# PA2857 – Probable ATP-binding component of ABC transporter, Pseudomonas aeruginosa

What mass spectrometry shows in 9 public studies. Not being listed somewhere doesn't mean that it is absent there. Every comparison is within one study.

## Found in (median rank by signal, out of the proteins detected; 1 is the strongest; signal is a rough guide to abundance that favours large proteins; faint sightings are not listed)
cultured cells (Pseudomonas aeruginosa with Pseudomonas phage phiKZ) [rank 1700 of 3300 (1 study)]
cultured cells [rank 1900 of 3300 (7 studies, 1000 to 2200)]
cultured cells (Pseudomonas aeruginosa with Pseudomonas phage WCHPA-P1) [rank 2200 of 3400 (1 study)]

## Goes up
carbenicillin (4 h) vs untreated 4 h control, in Pseudomonas aeruginosa clinical isolate LESB58 grown in cation-adjusted Mueller-Hinton broth: 1.9x (n=4)

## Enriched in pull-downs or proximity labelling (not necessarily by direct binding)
heme probe IW39 vs DMSO, cells grown in minimal medium, in probe-labelled, biotin-enriched proteins from Pseudomonas aeruginosa PAO1 cells: 2.6x (n=4)